Proteome changes in human HEK293 cells after 24 hours of the NUDT5 degrader ASM127

HEK293 cells were treated for 24 hours with 100 nM ASM127 or with DMSO vehicle. ASM127 is a PROTAC that binds the NUDIX hydrolase NUDT5 and recruits the E3 ubiquitin ligase cereblon (CRBN), marking NUDT5 for proteasomal destruction. Whole-cell proteomes were compared to test how selectively the compound removes its target.

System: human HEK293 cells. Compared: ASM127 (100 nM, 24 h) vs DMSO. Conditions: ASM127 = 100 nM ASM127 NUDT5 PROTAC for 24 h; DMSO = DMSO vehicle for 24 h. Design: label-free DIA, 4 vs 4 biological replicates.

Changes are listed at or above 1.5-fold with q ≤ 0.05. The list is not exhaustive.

Of 7114 proteins tested, none was higher and 1 lower in “ASM127” than in “DMSO”.

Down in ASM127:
symbol	protein	fold	consistent_replicates
NUDT5	ADP-sugar pyrophosphatase	1.6x	4/4

NUDT5 falls by about 1.6-fold, a partial loss consistent with incomplete degradation at this dose. It is the one protein that passes the test for a decrease at 24 hours, and none pass for an increase, which is compatible with a fairly selective degrader.